# dnase2 (Deoxyribonuclease-2-alpha), Danio rerio

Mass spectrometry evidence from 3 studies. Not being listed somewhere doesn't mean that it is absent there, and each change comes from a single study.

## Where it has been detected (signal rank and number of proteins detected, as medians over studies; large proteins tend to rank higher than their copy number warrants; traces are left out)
  gastrointestinal tract: no. 870 of 1700 (1 study)
  PAC2 cells: no. 3500 of 6400 (1 study)
  liver: no. 3200 of 5200 (1 study)

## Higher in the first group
  zebrafish PAC2 embryonic cell line cultured cells | day 14 (stationary phase) vs day 8 (exponential phase) | 1.9x (n=4)
  zebrafish PAC2 embryonic cell line cultured cells | day 28 (late stationary phase) vs day 4 (early exponential phase) | 3.4x (n=3)
  zebrafish PAC2 embryonic cell line cultured cells | day 18 (early stationary phase) vs day 7 (mid-exponential phase) | 2.5x (n=3)